# Human ReNcell neural progenitors in 2D culture: day 8 versus day 0 of neuronal induction (1 to 288 of 4037)

ReNcell VM cells are immortalised human neural progenitors from fetal ventral midbrain. When EGF and FGF2 signalling is replaced by differentiation conditions, they give rise to neurons and astrocytes. This comparison sets 2D cultures eight days after induction against undifferentiated cultures.

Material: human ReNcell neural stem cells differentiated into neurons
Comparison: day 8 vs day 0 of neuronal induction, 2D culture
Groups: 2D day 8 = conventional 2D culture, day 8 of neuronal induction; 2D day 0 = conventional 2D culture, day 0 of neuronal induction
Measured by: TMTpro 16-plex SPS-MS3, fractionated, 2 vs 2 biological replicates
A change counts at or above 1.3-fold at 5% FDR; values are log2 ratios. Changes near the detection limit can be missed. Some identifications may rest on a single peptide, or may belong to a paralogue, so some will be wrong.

Of 7275 proteins tested, 2022 were higher and 2015 lower in “2D day 8” than in “2D day 0”.

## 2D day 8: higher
PPP1R1B (Protein phosphatase 1 regulatory subunit 1B) — +5.0, q=0.003
BBOX1 (Gamma-butyrobetaine dioxygenase) — +4.3, q=0.0005
CPLX1 (Complexin-1) — +4.1, q=0.0005
ADCY2 (Adenylate cyclase type 2) — +3.9, q=0.0007
HEPACAM (Hepatic and glial cell adhesion molecule) — +3.8, q=0.001
MAPT (Microtubule-associated protein tau) — +3.7, q=0.003
CALB1 (Calbindin) — +3.7, q=0.0008
VCAM1 (Vascular cell adhesion protein 1) — +3.6, q=0.0005
NDRG2 (Protein NDRG2) — +3.6, q=0.0007
KCNN3 (Small conductance calcium-activated potassium channel protein 3) — +3.6, q=0.0005
CRABP1 (Cellular retinoic acid-binding protein 1) — +3.5, q=0.0006
AKR1D1 (Aldo-keto reductase family 1 member D1) — +3.5, q=0.002
SEPTIN3 (Neuronal-specific septin-3) — +3.5, q=0.001
ACSL6 (Long-chain-fatty-acid--CoA ligase 6) — +3.4, q=0.002
AKR1C1 (Aldo-keto reductase family 1 member C1) — +3.4, q=0.001
TNR (Tenascin-R) — +3.4, q=0.001
CDO1 (Cysteine dioxygenase type 1) — +3.4, q=0.0005
S1PR1 (Sphingosine 1-phosphate receptor 1) — +3.3, q=0.0009
PRODH (Proline dehydrogenase 1, mitochondrial) — +3.3, q=0.0006
TMEM132E (Transmembrane protein 132E) — +3.3, q=0.002
TPPP (Tubulin polymerization-promoting protein) — +3.3, q=0.0009
PHYHIPL (Phytanoyl-CoA hydroxylase-interacting protein-like) — +3.3, q=0.0008
GDPD2 (Glycerophosphoinositol inositolphosphodiesterase GDPD2) — +3.2, q=0.0008
ATP1A3 (Sodium/potassium-transporting ATPase subunit alpha-3) — +3.2, q=0.003
ALDH1L1 (Cytosolic 10-formyltetrahydrofolate dehydrogenase) — +3.2, q=0.0007
CALB2 (Calretinin) — +3.2, q=0.0008
AKR1C3 (Aldo-keto reductase family 1 member C3) — +3.2, q=0.0007
MAP6 (Microtubule-associated protein 6) — +3.2, q=0.0008
CSPG5 (Chondroitin sulfate proteoglycan 5) — +3.2, q=0.0009
EPHB1 (Ephrin type-B receptor 1) — +3.1, q=0.0007
APOE (Apolipoprotein E) — +3.1, q=0.0009
DCX (Neuronal migration protein doublecortin) — +3.1, q=0.0007
BCAN (Brevican core protein) — +3.1, q=0.001
ABAT (4-aminobutyrate aminotransferase, mitochondrial) — +3.0, q=0.001
BASP1 (Brain acid soluble protein 1) — +3.0, q=0.003
VEPH1 (Ventricular zone-expressed PH domain-containing protein homolog 1) — +3.0, q=0.005
HKDC1 (Hexokinase HKDC1) — +3.0, q=0.0007
RFTN2 (Raftlin-2) — +3.0, q=0.0008
MAP7 (Ensconsin) — +3.0, q=0.0006
MAOB (Amine oxidase [flavin-containing] B) — +3.0, q=0.0008
ADCY8 (Adenylate cyclase type 8) — +2.9, q=0.001
NEBL (Nebulette) — +2.9, q=0.002
GSTA4 (Glutathione S-transferase A4) — +2.9, q=0.0008
C4B (Complement C4-B) — +2.9, q=0.002
ALDH6A1 (Methylmalonate-semialdehyde/malonate-semialdehyde dehydrogenase [acylating], mitochondrial) — +2.8, q=0.0008
SNCAIP (Synphilin-1) — +2.8, q=0.0007
MAPK8IP3 (C-Jun-amino-terminal kinase-interacting protein 3) — +2.8, q=0.0007
PLCD1 (1-phosphatidylinositol 4,5-bisphosphate phosphodiesterase delta-1) — +2.8, q=0.0007
PLSCR4 (Phospholipid scramblase 4) — +2.8, q=0.003
SPARCL1 (SPARC-like protein 1) — +2.8, q=0.001
C11orf96 (Uncharacterized protein C11orf96) — +2.8, q=0.0007
FMN2 (Formin-2) — +2.8, q=0.0007
PAQR6 (Membrane progestin receptor delta) — +2.7, q=0.0009
ABCA5 (Cholesterol transporter ABCA5) — +2.7, q=0.004
TPPP3 (Tubulin polymerization-promoting protein family member 3) — +2.7, q=0.002
TGFB2 (Transforming growth factor beta-2 proprotein) — +2.7, q=0.0009
PBLD (Phenazine biosynthesis-like domain-containing protein) — +2.7, q=0.0007
EGFR (Epidermal growth factor receptor) — +2.7, q=0.0008
RGMA (Repulsive guidance molecule A) — +2.7, q=0.002
EFNB3 (Ephrin-B3) — +2.7, q=0.0009
NCAN (Neurocan core protein) — +2.7, q=0.002
GNAO1 (Guanine nucleotide-binding protein G(o) subunit alpha) — +2.7, q=0.0008
ATP2B4 (Plasma membrane calcium-transporting ATPase 4) — +2.7, q=0.001
AQP4 (Aquaporin-4) — +2.6, q=0.01
LEFTY2 (Left-right determination factor 2) — +2.6, q=0.002
SLC1A4 (Neutral amino acid transporter A) — +2.6, q=0.002
DTHD1 (Death domain-containing protein 1) — +2.6, q=0.003
CSAD (Cysteine sulfinic acid decarboxylase) — +2.6, q=0.0008
MACROD2 (ADP-ribose glycohydrolase MACROD2) — +2.6, q=0.002
ADCYAP1R1 (Pituitary adenylate cyclase-activating polypeptide type I receptor) — +2.6, q=0.001
PCDH7 (Protocadherin-7) — +2.6, q=0.003
NTRK2 (BDNF/NT-3 growth factors receptor) — +2.6, q=0.002
ATP1B2 (Sodium/potassium-transporting ATPase subunit beta-2) — +2.6, q=0.001
NEK11 (Serine/threonine-protein kinase Nek11) — +2.5, q=0.0009
ARHGEF37 (Rho guanine nucleotide exchange factor 37) — +2.5, q=0.002
CRYAB (Alpha-crystallin B chain) — +2.5, q=0.0009
SLC15A2 (Solute carrier family 15 member 2) — +2.5, q=0.0008
GABBR2 (Gamma-aminobutyric acid type B receptor subunit 2) — +2.5, q=0.001
PALM (Paralemmin-1) — +2.5, q=0.0008
FHL1 (Four and a half LIM domains protein 1) — +2.5, q=0.001
DCLK1 (Serine/threonine-protein kinase DCLK1) — +2.5, q=0.0008
RENBP (N-acylglucosamine 2-epimerase) — +2.5, q=0.002
AOX1 (Aldehyde oxidase) — +2.5, q=0.001
ACYP2 (Acylphosphatase-2) — +2.5, q=0.001
GFAP (Glial fibrillary acidic protein) — +2.4, q=0.0008
IFIT2 (Interferon-induced protein with tetratricopeptide repeats 2) — +2.4, q=0.0008
FGF1 (Fibroblast growth factor 1) — +2.4, q=0.03
MTTP (Microsomal triglyceride transfer protein large subunit) — +2.4, q=0.0009
GM2A (Ganglioside GM2 activator) — +2.4, q=0.001
NRBP2 (Nuclear receptor-binding protein 2) — +2.4, q=0.001
ANOS1 (Anosmin-1) — +2.4, q=0.001
AGT (Angiotensinogen) — +2.4, q=0.002
PGM5 (Phosphoglucomutase-like protein 5) — +2.4, q=0.0006
SLC4A4 (Electrogenic sodium bicarbonate cotransporter 1) — +2.4, q=0.0009
CCT6B (T-complex protein 1 subunit zeta-2) — +2.4, q=0.0008
GATM (Glycine amidinotransferase, mitochondrial) — +2.4, q=0.001
BHMT (Betaine--homocysteine S-methyltransferase 1) — +2.4, q=0.001
IRAG1 (Inositol 1,4,5-triphosphate receptor associated 1) — +2.4, q=0.003
CACFD1 (Calcium channel flower homolog) — +2.4, q=0.002
ATP1A2 (Sodium/potassium-transporting ATPase subunit alpha-2) — +2.4, q=0.0008
FBXO2 (F-box only protein 2) — +2.3, q=0.002
PLXNA4 (Plexin-A4) — +2.3, q=0.002
ELAVL3 (ELAV-like protein 3) — +2.3, q=0.001
TANGO2 (Transport and Golgi organization protein 2 homolog) — +2.3, q=0.001
C2orf72 (Uncharacterized protein C2orf72) — +2.3, q=0.0009
MX1 (Interferon-induced GTP-binding protein Mx1) — +2.3, q=0.002
DPYSL4 (Dihydropyrimidinase-related protein 4) — +2.3, q=0.0008
EEPD1 (Endonuclease/exonuclease/phosphatase family domain-containing protein 1) — +2.3, q=0.0009
GSTM2 (Glutathione S-transferase Mu 2) — +2.3, q=0.003
SNTA1 (Alpha-1-syntrophin) — +2.3, q=0.001
SPAG1 (Sperm-associated antigen 1) — +2.3, q=0.0009
PCDH8 (Protocadherin-8) — +2.3, q=0.0009
SLC6A9 (Sodium- and chloride-dependent glycine transporter 1) — +2.3, q=0.0009
PEA15 (Astrocytic phosphoprotein PEA-15) — +2.3, q=0.001
CNTFR (Ciliary neurotrophic factor receptor subunit alpha) — +2.3, q=0.0009
ADD3 (Gamma-adducin) — +2.2, q=0.0009
TAGLN (Transgelin) — +2.2, q=0.001
NLGN3 (Neuroligin-3) — +2.2, q=0.001
OPHN1 (Oligophrenin-1) — +2.2, q=0.0009
ARMC3 (Armadillo repeat-containing protein 3) — +2.2, q=0.0009
CRYM (Ketimine reductase mu-crystallin) — +2.2, q=0.0009
SCGN (Secretagogin) — +2.2, q=0.002
PDLIM3 (PDZ and LIM domain protein 3) — +2.2, q=0.0009
TMEM65 (Transmembrane protein 65) — +2.2, q=0.0009
SMOC1 (SPARC-related modular calcium-binding protein 1) — +2.2, q=0.002
EFHD1 (EF-hand domain-containing protein D1) — +2.2, q=0.001
CAMK2G (Calcium/calmodulin-dependent protein kinase type II subunit gamma) — +2.2, q=0.001
COL10A1 (Collagen alpha-1(X) chain) — +2.2, q=0.001
FAM117A (Protein FAM117A) — +2.2, q=0.002
FUCA1 (Tissue alpha-L-fucosidase) — +2.2, q=0.002
TIMP4 (Metalloproteinase inhibitor 4) — +2.1, q=0.004
ATP2B2 (Plasma membrane calcium-transporting ATPase 2) — +2.1, q=0.002
RASA4 (Ras GTPase-activating protein 4) — +2.1, q=0.0009
GUCY1B1 (Guanylate cyclase soluble subunit beta-1) — +2.1, q=0.002
C4A (Complement C4-A) — +2.1, q=0.002
ALDH8A1 (2-aminomuconic semialdehyde dehydrogenase) — +2.1, q=0.002
SLC6A11 (Sodium- and chloride-dependent GABA transporter 3) — +2.1, q=0.002
ELAVL4 (ELAV-like protein 4) — +2.1, q=0.001
MTMR11 (Myotubularin-related protein 11) — +2.1, q=0.001
TMOD1 (Tropomodulin-1) — +2.1, q=0.001
PLA2G6 (85/88 kDa calcium-independent phospholipase A2) — +2.1, q=0.001
ALDOC (Fructose-bisphosphate aldolase C) — +2.1, q=0.001
SYNPO (Synaptopodin) — +2.1, q=0.001
IDUA (Alpha-L-iduronidase) — +2.1, q=0.002

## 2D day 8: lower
CCNA2 (Cyclin-A2) — -4.6, q=0.002
PRC1 (Protein regulator of cytokinesis 1) — -4.5, q=0.003
CKS1B (Cyclin-dependent kinases regulatory subunit 1) — -4.0, q=0.002
DLGAP5 (Disks large-associated protein 5) — -3.7, q=0.0008
CCNB1 (G2/mitotic-specific cyclin-B1) — -3.6, q=0.0005
MKI67 (Proliferation marker protein Ki-67) — -3.6, q=0.0006
FAM83D (Protein FAM83D) — -3.5, q=0.0009
KIFC1 (Kinesin-like protein KIFC1) — -3.5, q=0.001
RRM2 (Ribonucleoside-diphosphate reductase subunit M2) — -3.5, q=0.0005
MND1 (Meiotic nuclear division protein 1 homolog) — -3.4, q=0.003
NUF2 (Kinetochore protein Nuf2) — -3.4, q=0.0005
SDC1 (Syndecan-1) — -3.3, q=0.008
CDCA8 (Borealin) — -3.3, q=0.001
RACGAP1 (Rac GTPase-activating protein 1) — -3.3, q=0.006
ID1 (DNA-binding protein inhibitor ID-1) — -3.3, q=0.002
FANCI (Fanconi anemia group I protein) — -3.3, q=0.0005
ASF1B (Histone chaperone ASF1B) — -3.2, q=0.0005
IQGAP3 (Ras GTPase-activating-like protein IQGAP3) — -3.2, q=0.0009
GMNN (Geminin) — -3.1, q=0.0005
CHAF1A (Chromatin assembly factor 1 subunit A) — -3.1, q=0.0005
BIRC5 (Baculoviral IAP repeat-containing protein 5) — -3.1, q=0.0005
HELLS (Lymphoid-specific helicase) — -3.0, q=0.0005
NDC80 (Kinetochore protein NDC80 homolog) — -3.0, q=0.0005
MCM2 (DNA replication licensing factor MCM2) — -3.0, q=0.0005
MTHFD2 (Bifunctional methylenetetrahydrofolate dehydrogenase/cyclohydrolase, mitochondrial) — -3.0, q=0.0005
MCM6 (DNA replication licensing factor MCM6) — -3.0, q=0.0005
APBA3 (Amyloid-beta A4 precursor protein-binding family A member 3) — -3.0, q=0.0005
HMMR (Hyaluronan mediated motility receptor) — -3.0, q=0.001
TOP2A (DNA topoisomerase 2-alpha) — -3.0, q=0.0009
CHEK1 (Serine/threonine-protein kinase Chk1) — -3.0, q=0.0005
KIF23 (Kinesin-like protein KIF23) — -2.9, q=0.001
KIF11 (Kinesin-like protein KIF11) — -2.9, q=0.002
INCENP (Inner centromere protein) — -2.9, q=0.0005
KIF2C (Kinesin-like protein KIF2C) — -2.9, q=0.0005
TPX2 (Targeting protein for Xklp2) — -2.9, q=0.0008
PON1 (Serum paraoxonase/arylesterase 1) — -2.9, q=0.009
NCAPH (Condensin complex subunit 2) — -2.8, q=0.0005
UBE2T (Ubiquitin-conjugating enzyme E2 T) — -2.8, q=0.0005
MCM4 (DNA replication licensing factor MCM4) — -2.8, q=0.0009
PRIM1 (DNA primase small subunit) — -2.8, q=0.0005
UBE2S (Ubiquitin-conjugating enzyme E2 S) — -2.8, q=0.0007
NCAPG (Condensin complex subunit 3) — -2.8, q=0.0005
PBK (Lymphokine-activated killer T-cell-originated protein kinase) — -2.8, q=0.0005
DUT (Deoxyuridine 5'-triphosphate nucleotidohydrolase, mitochondrial) — -2.8, q=0.0005
ANLN (Anillin) — -2.8, q=0.001
PRIM2 (DNA primase large subunit) — -2.8, q=0.0005
KIF15 (Kinesin-like protein KIF15) — -2.8, q=0.0005
DHFR (Dihydrofolate reductase) — -2.8, q=0.0008
CENPU (Centromere protein U) — -2.7, q=0.0005
PLK1 (Serine/threonine-protein kinase PLK1) — -2.7, q=0.0005
CIT (Citron Rho-interacting kinase) — -2.7, q=0.0008
GINS1 (DNA replication complex GINS protein PSF1) — -2.7, q=0.0006
CENPX (Centromere protein X) — -2.7, q=0.0007
NCAPD2 (Condensin complex subunit 1) — -2.7, q=0.0005
MCM5 (DNA replication licensing factor MCM5) — -2.6, q=0.0005
KNSTRN (Small kinetochore-associated protein) — -2.6, q=0.0005
SHCBP1 (SHC SH2 domain-binding protein 1) — -2.6, q=0.0005
CENPH (Centromere protein H) — -2.6, q=0.0005
PCNA (Proliferating cell nuclear antigen) — -2.6, q=0.0005
MCM7 (DNA replication licensing factor MCM7) — -2.6, q=0.0006
MCM3 (DNA replication licensing factor MCM3) — -2.6, q=0.001
GLS (Glutaminase kidney isoform, mitochondrial) — -2.6, q=0.0005
AURKB (Aurora kinase B) — -2.6, q=0.001
CEP55 (Centrosomal protein of 55 kDa) — -2.6, q=0.0009
GFPT2 (Glutamine--fructose-6-phosphate aminotransferase [isomerizing] 2) — -2.5, q=0.0007
FANCD2 (Fanconi anemia group D2 protein) — -2.5, q=0.0006
POLA1 (DNA polymerase alpha catalytic subunit) — -2.5, q=0.0005
WDHD1 (WD repeat and HMG-box DNA-binding protein 1) — -2.5, q=0.0009
WDR62 (WD repeat-containing protein 62) — -2.5, q=0.0005
CCND1 (G1/S-specific cyclin-D1) — -2.5, q=0.0007
LZTS1 (Leucine zipper putative tumor suppressor 1) — -2.5, q=0.001
SPC24 (Kinetochore protein Spc24) — -2.5, q=0.0007
MAD2L1 (Mitotic spindle assembly checkpoint protein MAD2A) — -2.5, q=0.0007
KNTC1 (Kinetochore-associated protein 1) — -2.5, q=0.0005
CKAP2 (Cytoskeleton-associated protein 2) — -2.4, q=0.002
CDC20 (Cell division cycle protein 20 homolog) — -2.4, q=0.0007
GINS3 (DNA replication complex GINS protein PSF3) — -2.4, q=0.0009
ATAD2 (ATPase family AAA domain-containing protein 2) — -2.4, q=0.0006
CDK1 (Cyclin-dependent kinase 1) — -2.4, q=0.001
IMPA2 (Inositol monophosphatase 2) — -2.4, q=0.001
UHRF1 (E3 ubiquitin-protein ligase UHRF1) — -2.3, q=0.0007
LIG1 (DNA ligase 1) — -2.3, q=0.0007
SLC1A5 (Neutral amino acid transporter B(0)) — -2.3, q=0.002
KPNA2 (Importin subunit alpha-1) — -2.3, q=0.0008
GPATCH4 (G patch domain-containing protein 4) — -2.3, q=0.0005
BCL2L12 (Bcl-2-like protein 12) — -2.3, q=0.007
TIMELESS (Protein timeless homolog) — -2.3, q=0.0009
PSMC3IP (Homologous-pairing protein 2 homolog) — -2.3, q=0.0009
CENPO (Centromere protein O) — -2.2, q=0.001
DUSP6 (Dual specificity protein phosphatase 6) — -2.2, q=0.0008
ITGA4 (Integrin alpha-4) — -2.2, q=0.0008
SKA2 (Spindle and kinetochore-associated protein 2) — -2.2, q=0.001
ALAS1 (5-aminolevulinate synthase, non-specific, mitochondrial) — -2.2, q=0.001
METTL17 (Ribosome assembly protein METTL17, mitochondrial) — -2.2, q=0.0009
POLR3G (DNA-directed RNA polymerase III subunit RPC7) — -2.2, q=0.001
ETNK1 (Ethanolamine kinase 1) — -2.2, q=0.0005
NCR3LG1 (Natural cytotoxicity triggering receptor 3 ligand 1) — -2.2, q=0.003
SLX9 (Ribosome biogenesis protein SLX9 homolog) — -2.2, q=0.0007
KIF4A (Chromosome-associated kinesin KIF4A) — -2.1, q=0.0008
POLA2 (DNA polymerase alpha subunit B) — -2.1, q=0.0008
CHAF1B (Chromatin assembly factor 1 subunit B) — -2.1, q=0.0007
SMC4 (Structural maintenance of chromosomes protein 4) — -2.1, q=0.0008
KIF20A (Kinesin-like protein KIF20A) — -2.1, q=0.0007
RGS10 (Regulator of G-protein signaling 10) — -2.1, q=0.0009
SLC38A1 (Sodium-coupled neutral amino acid symporter 1) — -2.1, q=0.004
TNFRSF12A (Tumor necrosis factor receptor superfamily member 12A) — -2.1, q=0.0007
RPL22L1 (Ribosomal protein eL22-like) — -2.1, q=0.002
AKIRIN2 (Akirin-2) — -2.0, q=0.0007
TFAP4 (Transcription factor AP-4) — -2.0, q=0.002
DCBLD2 (Discoidin, CUB and LCCL domain-containing protein 2) — -2.0, q=0.002
CDCA7L (Cell division cycle-associated 7-like protein) — -2.0, q=0.0008
ERCC6L (DNA excision repair protein ERCC-6-like) — -2.0, q=0.0009
CMTM7 (CKLF-like MARVEL transmembrane domain-containing protein 7) — -2.0, q=0.002
ZWILCH (Protein zwilch homolog) — -2.0, q=0.0009
PINX1 (PIN2/TERF1-interacting telomerase inhibitor 1) — -2.0, q=0.0008
NUFIP1 (FMR1-interacting protein NUFIP1) — -2.0, q=0.001
NIBAN2 (Protein Niban 2) — -2.0, q=0.02
SMC2 (Structural maintenance of chromosomes protein 2) — -2.0, q=0.0007
UCK2 (Uridine-cytidine kinase 2) — -2.0, q=0.001
BAZ1A (Bromodomain adjacent to zinc finger domain protein 1A) — -2.0, q=0.0008
MMP2 (72 kDa type IV collagenase) — -2.0, q=0.0007
RRP36 (Ribosomal RNA processing protein 36 homolog) — -2.0, q=0.0009
RBIS (Ribosomal biogenesis factor) — -2.0, q=0.0009
PPP2R1B (Serine/threonine-protein phosphatase 2A 65 kDa regulatory subunit A beta isoform) — -2.0, q=0.002
KLF16 (Krueppel-like factor 16) — -1.9, q=0.001
YBX3 (Y-box-binding protein 3) — -1.9, q=0.0007
FMNL3 (Formin-like protein 3) — -1.9, q=0.001
HK2 (Hexokinase-2) — -1.9, q=0.0008
TBC1D4 (TBC1 domain family member 4) — -1.9, q=0.001
EEF1AKMT4 (EEF1A lysine methyltransferase 4) — -1.9, q=0.001
ECT2 (Protein ECT2) — -1.9, q=0.001
KIF14 (Kinesin-like protein KIF14) — -1.9, q=0.001
RGS14 (Regulator of G-protein signaling 14) — -1.9, q=0.001
PTPRC (Receptor-type tyrosine-protein phosphatase C) — -1.9, q=0.001
NEFM (Neurofilament medium polypeptide) — -1.9, q=0.0008
ECE1 (Endothelin-converting enzyme 1) — -1.9, q=0.0008
EMG1 (Ribosomal RNA small subunit methyltransferase NEP1) — -1.9, q=0.0009
CHTF18 (Chromosome transmission fidelity protein 18 homolog) — -1.9, q=0.0009
NCAPG2 (Condensin-2 complex subunit G2) — -1.9, q=0.001
ZNF217 (Zinc finger protein 217) — -1.8, q=0.001
POLD3 (DNA polymerase delta subunit 3) — -1.8, q=0.0009
CENPN (Centromere protein N) — -1.8, q=0.0009
POLE (DNA polymerase epsilon catalytic subunit A) — -1.8, q=0.001
POLE4 (DNA polymerase epsilon subunit 4) — -1.8, q=0.0009

Neuronal proteins such as MAPT, CPLX1, SEPTIN3, CALB1 and ATP1A3 rise together with the astrocyte-associated HEPACAM, NDRG2 and ALDH1L1, so the cultures are becoming a mix of neurons and glia. Proliferation and DNA-replication proteins, among them CCNA2, MKI67, MCM2 and MCM6, drop.